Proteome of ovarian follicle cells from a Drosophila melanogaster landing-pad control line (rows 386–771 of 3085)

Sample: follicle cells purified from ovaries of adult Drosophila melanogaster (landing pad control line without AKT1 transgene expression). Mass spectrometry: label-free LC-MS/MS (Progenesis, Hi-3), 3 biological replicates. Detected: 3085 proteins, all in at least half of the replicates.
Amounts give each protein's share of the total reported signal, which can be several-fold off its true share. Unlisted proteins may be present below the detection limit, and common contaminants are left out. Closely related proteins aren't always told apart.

gene_or_accession,protein,share (ppm)
17737433,"decondensation factor 31, isoform A",480
24644917,mitochondrial ribosomal protein S9,480
24638644,"CG1970, isoform A",480
24647907,"eukaryotic initiation factor 1A, isoform A",480
24649446,proteasome 26S subunit subunit 4 ATPase,470
24644201,"proteasome beta7 subunit, isoform A",470
324096510,,470
21356389,"CG4572, isoform B",470
10121901,annexin B9a,470
24642586,"rudimentary, isoform A",470
24643715,"sluggish A, isoform E",460
20130037,"clueless, isoform A",460
45551451,"CG1640, isoform B",450
17862926,,450
225008668,HIP-replacement,450
24586016,"Trap1, isoform A",450
24649832,"CG11089, isoform A",450
111144925,trehalase,450
13124689,"Alpha-actinin, sarcomeric",440
24645455,"CG16817, isoform A",440
17933654,rudimentary-like,440
24583150,FK506-binding protein FKBP59,440
24584736,CAS/CSE1 segregation protein,440
25013040,,440
18858239,,440
161076327,"eukaryotic translation initiation factor 4G, isoform B",440
27820005,"LD10028p, partial",430
24645208,"skpA associated protein, isoform A",430
28574061,embargoed,430
7025386,La related protein,430
386771595,"mushroom-body expressed, isoform H",430
19920406,"nuclear transport factor-2, isoform A",430
429892670,,430
24656494,,430
24660640,Smt3 activating enzyme 2,430
320544858,"CG4747, isoform B",430
24665772,troponin C at 73F,430
17737605,proteasome 26kD subunit,430
221307639,,430
17647193,beta-coatomer protein,420
17136290,"lamin, isoform A",420
17530957,mitochondrial ribosomal protein S30,420
24762445,"calcium ATPase at 60A, isoform B",420
24648883,"cytochrome c heme lyase, isoform A",420
8094,,420
24646379,"putative achaete scute target 1, isoform A",420
38048725,"similar to Drosophila melanogaster CG6543, partial",420
24661336,"arginine kinase, isoform A",420
19921616,,420
24660351,,420
17137564,iron regulatory protein 1A,410
20129007,"CG1637, isoform C",410
378342893,malic enzyme,410
24655252,"puromycin sensitive aminopeptidase, isoform C",410
19922486,oligosaccharide transferase delta subunit,410
24645031,,400
17864676,"thioredoxin peroxidase 2, isoform A",400
17737899,"adenylate kinase-3, isoform A",400
158749,tubulin-beta-3,400
24666371,caprin,400
17864156,"ferrochelatase, isoform A",400
21358097,"SF2, isoform A",400
21357853,"ribosomal protein L26, isoform A",400
17136276,"Aspartyl-tRNA synthetase, isoform A",400
161077632,"CG1440, isoform C",400
24662591,"procollagen lysyl hydroxylase, isoform A",400
21355773,regulatory particle non-ATPase 7,390
17864318,"ribosomal protein L8, isoform A",390
157594,RNA helicase,390
223950515,,390
17647691,mitochondrial ribosomal protein S29,390
19921976,,390
17864338,mitochondrial ribosomal protein L12,390
19921528,"Asparaginyl-tRNA synthetase, isoform A",390
17137684,vacuolar H[+] ATPase G-subunit,390
157747,hu-li tai shao protein,380
24652718,"CG12384, isoform A",380
24584671,"vacuolar H[+]-ATPase SFD subunit, isoform A",380
24642430,,380
27819944,"LD27185p, partial",380
19922932,"glutathione S transferase E12, isoform A",380
17647639,"maggie, isoform A",380
386765333,"CG9603, isoform B",380
442616624,"Actin-related protein 2, isoform C",380
19921242,,380
24666846,"TBP-associated factor 6, isoform A",370
17933708,"ergic53, isoform A",370
18921123,,370
24655311,,370
21357667,"CG11334, isoform B",370
17864392,moleskin,370
24653602,"Selenide,water dikinase, isoform A",370
260064113,,360
24584835,"small glutamine-rich tetratricopeptide containing protein, isoform A",360
21356157,RNA and export factor binding protein 1,360
21356629,,360
28317187,"GM07659p, partial",360
24660036,,360
24667139,"CG7433, isoform A",360
21064641,,360
17737403,"DNA replication-related element factor, isoform A",350
21357743,,350
17737513,"mitochondrial carrier homolog 1, isoform A",350
21357673,,350
24657271,"HMG protein Z, isoform A",350
202028464,,350
17647459,,350
24653584,"optic atrophy 1-like, isoform A",350
21356395,"nudC, isoform A",350
24584107,beta'-coatomer protein,350
45550087,"CG2807, isoform A",350
17864386,small ribonucleoprotein particle protein SmD1,350
442625663,"CG3523, isoform C",350
17530929,"bendless, isoform A",350
24654347,"glutathione S transferase S1, isoform A",340
24642780,"fimbrin, isoform D",340
24581117,"CG3609, isoform A",340
17137608,"alpha-coatomer protein, isoform A",340
17648041,,340
24663317,"CG10638, isoform A",340
17137106,succinate dehydrogenase B,340
116007884,"CG40045, isoform A",340
18859989,"CG9281, isoform B",340
442620157,"syncrip, isoform O",340
18860071,,340
24653318,,330
17737375,penguin,330
17137002,,330
17738071,"septin 2, isoform A",330
17136538,"topoisomerase 2, isoform A",330
17647949,signal recognition particle protein 54k,330
259013617,,330
17137782,"female sterile (2) ketel, isoform A",330
17137738,regulatory particle triple-A ATPase 1,330
21357829,,330
161077209,"mapmodulin, isoform C",330
21064311,,330
24582499,,330
21355589,"pixie, isoform A",320
24644950,,320
21355903,,320
17137740,"regulatory particle non-ATPase 6, isoform B",320
78706744,"scheggia, isoform E",320
24583343,"CG5384, isoform A",320
62862338,"CG17514, isoform A",320
24580809,"phospholipase A2 activator protein, isoform A",320
281362709,"beta-Tubulin at 97EF, isoform B",320
24652218,"CG1516, isoform I",320
24648453,signal recognition particle protein 72,310
24641779,,310
111145315,phosphoglyceromutase,310
256818843,,310
21356069,,310
24642280,mitochondrial ribosomal protein L3,310
28572120,diphthamide methyltransferase,310
17137380,"Ef1alpha-like factor, isoform A",310
17864306,NADH:ubiquinone reductase 23kD subunit precursor,310
19922708,"translocase of inner membrane 10, isoform A",310
18543319,vacuolar H[+] ATPase subunit AC39-1,310
85724872,"capulet, isoform A",310
218505861,,310
24581914,"cyclope, isoform A",310
17737777,"extra bases, isoform G",310
20129315,"CG5261, isoform B",310
24643106,"CG6891, isoform A",310
19920794,,310
66804101,unknown,300
19921834,,300
17137568,"uninitiated, isoform A",300
21355963,"Sphingosine-1-phosphate lyase, isoform A",300
386771239,"CG4729, isoform E",300
19922628,"carbonyl reductase, isoform B",300
28571808,"pitchoune, isoform B",300
21355265,"Uev1A, isoform A",300
442620376,"CG6455, isoform E",300
21355081,"delta-coatomer protein, isoform A",300
281365319,burgundy,300
21355217,,300
19921006,,300
20129881,"CG42336, isoform B",300
19920594,"CG9894, isoform B",300
21356539,Ranbp9,300
21355283,"pathetic, isoform A",290
24668874,"CG32230, isoform A",290
289063489,,290
24640849,"Lysyl-tRNA synthetase, isoform A",290
17861908,,290
21357319,regulatory particle non-ATPase 5,290
442616237,"upheld, isoform O",290
6523177,ARALAR 1 protein,290
25009816,"AT16867p, partial",290
18859983,"CG9172, isoform A",290
21711707,,290
24666867,"Lon protease, isoform A",290
17136620,microtubule star,290
40215986,,290
24641071,"raspberry, isoform A",290
17863016,,290
20129743,,290
17137194,hemomucin,290
21355211,,280
24649895,"CG11790, isoform A",280
28571932,dj-1beta,280
18921099,"Sec22, isoform A",280
1632784,Nascent polypeptide associated complex protein alpha subunit,280
19921434,calcium-binding protein 1,280
24586400,"proteasome alpha1 subunit, isoform A",280
116007296,,280
24639372,,280
17136528,"suppressor of variegation 205, isoform A",280
21355629,proteasome beta3 subunit,280
24655327,"juvenile hormone epoxide hydrolase 2, isoform A",280
21357019,"vacuolar H[+] ATPase subunit 100-2, isoform B",280
24656476,"CG12082, isoform A",280
284011056,,280
221307696,,280
28573010,NEM-sensitive fusion protein 2,280
17738015,peroxiredoxin 3,280
24645909,,280
19921654,"CG10417, isoform A",280
442628395,"Ran GTPase activating protein, isoform C",270
24640251,,270
17136836,"ubiquitin carboxy-terminal hydrolase, isoform A",270
24660075,"smallminded, isoform A",270
17137360,"tripeptidyl-peptidase II, isoform A",270
20129563,"CG17331, isoform A",270
24651799,"Microtubule-associated protein 205, isoform B",270
24653664,"lamin C, isoform A",270
24640662,lethal (1) G0020,270
21356731,,270
116806644,,270
281363239,"CG42708, isoform H",270
19922554,,270
24582350,lethal (2) k09022,270
18858091,,270
24585068,mitochondrial ribosomal protein L13,260
62484452,"UGP, isoform C",260
21358125,pontin,260
24666826,,260
17865835,"Rab7, isoform A",260
20129897,pre-mRNA processing factor 8,260
21356433,"eukaryotic release factor 1, isoform A",260
20129299,"Rat1, isoform A",260
28574962,"CG10077, isoform A",260
250459250,,260
17136706,"roughened, isoform A",260
27819927,"LD34179p, partial",260
24658597,Thioredoxin-like,250
24586065,,250
21492634,,250
28317069,"RE01362p, partial",250
24649014,"AP-50, isoform A",250
21429196,,250
24644923,,250
28574898,lethal (3) 72Ab,250
442630300,"dynein heavy chain 64C, isoform H",250
28574818,"alpha-Adaptin, isoform A",250
17137192,"cytochrome P450 reductase, isoform A",250
24641860,"programmed cell death 4 ortholog, isoform A",250
24762794,"troponin C-akin-1, isoform A",250
21358523,integrator 11,250
18859677,"chloride intracellular channel, isoform A",250
17945305,,250
19922434,brahma associated protein 55kD,240
24652542,,240
255708501,,240
21356199,Sec61beta,240
24583165,"CG4598, isoform A",240
24646114,"CG6950, isoform B",240
17137450,"regulatory particle non-ATPase 3, isoform A",240
21355911,,240
62471820,"zipper, isoform C",240
1000698,glycerol-3-phosphate dehydrogenase (NAD+),240
17137316,"dihydroorotate dehydrogenase, isoform A",240
21355701,"CG7048, isoform A",240
28317298,"AT14053p, partial",240
24649937,"vig2, isoform A",240
225193096,,240
24652256,"electron transfer flavoprotein-ubiquinone oxidoreductase, isoform A",240
281363687,"CG30122, isoform C",240
18857967,,230
24662306,,230
24651231,"acid phosphatase 1, isoform B",230
21355551,vacuolar H[+] ATPase subunit 36-1,230
17136998,pendulin,230
21358017,,230
24650253,"ribosomal protein L34a, isoform A",230
255522980,,230
116806716,,230
442621864,"ferritin 1 heavy chain homologue, isoform I",230
358356444,,230
40215669,,230
790585,UDP-glucose:glycoprotein glucosyltransferase precursor,230
24583529,"CG6724, isoform A",230
17137712,,230
19921706,"Eb1, isoform B",230
17136784,"Pabp2, isoform A",230
18859957,,230
24656849,"eIF5B, isoform B",230
2541966,anon1A3,230
24641429,,230
19921088,"lysosomal alpha-mannosidase, isoform A",230
24642480,"no on or off transient A, isoform B",230
28575014,,230
21356311,"CG10565, isoform A",230
27820078,"GH08937p, partial",220
24646371,Actin-related protein 1,220
19921464,"CG6453, isoform A",220
17137088,"Rab2, isoform A",220
18858897,"innexin 2, isoform A",220
21356527,"flare, isoform A",220
16768432,,220
21686985,glutathione S transferase T1,220
18858169,"CG5941, isoform A",220
28573273,"lethal (2) 09851, isoform A",220
24662461,"lethal (3) 01239, isoform A",220
22024126,,220
20129239,"mitochondrial ribosomal protein L28, isoform A",220
19922206,"CG13349, isoform A",220
262331592,,220
195497343,,220
17737397,"kruppel homolog 2, isoform A",220
24584738,"CG31739, isoform A",220
24656029,,220
20130029,,220
24651407,prolyl-4-hydroxylase-alpha EFB,220
17647355,dodo,220
385719272,,220
18860539,,220
21355965,,220
17137212,"nervana 2, isoform C",220
19921950,adam,210
17737841,replication protein A 70,210
24643409,"nucleoporin 205, isoform B",210
157564,transfer RNA-Glu-Pro aminoacyl synthetase,210
17137632,"aminopeptidase P, isoform A",210
17737855,mitochondrial ribosomal protein L19,210
28572127,,210
20129463,,210
116806038,,210
19922662,capping protein alpha,210
21356183,"CG5023, isoform A",210
21357623,small ribonucleoprotein particle protein SmD2,210
21358069,"CG7519, isoform A",210
24657284,"high mobility group protein D, isoform A",210
442622868,"lingerer, isoform K",210
24585378,purple,210
21356837,"RhoGDI, isoform A",210
24583962,"CG5787, isoform A",210
18858119,,210
24582714,,210
24586593,"maltase A5, isoform A",210
24649019,Phosphatidylethanolamine-binding protein 1,210
260310466,,210
24586297,,210
24663131,"ypsilon schachtel, isoform A",210
4185892,,210
24645686,iron regulatory protein 1B,210
20130301,levy,200
386768317,"smooth, isoform T",200
24652326,"14-3-3zeta, isoform A",200
19922488,"CG5033, isoform A",200
21358365,,200
24647199,,200
17864668,"belphegor, isoform A",200
442625389,"ghost, isoform C",200
442616758,"beta spectrin, isoform B",200
7637,52-kD bracketing protein,200
45825129,,200
24640659,"CG2004, isoform A",200
17647657,"Mo25, isoform A",200
17136208,"glutamine synthetase 1, isoform B",200
20151901,,200
17647183,beta adaptin,200
281364072,"Ribose-5-phosphate isomerase, isoform B",200
24657611,"CG15019, isoform A",200
17137650,RNA polymerase II 33kD subunit,200
17136420,proteasome 29kD subunit,200
24659379,"CG30415, isoform A",200
24585074,,200
28571176,glutathione S transferase T4,190
116805810,,190
17136708,"downstream of receptor kinase, isoform A",190
45550188,icarus,190
19921958,ribosomal protein LP0-like,190
24638591,"Rad23, isoform A",190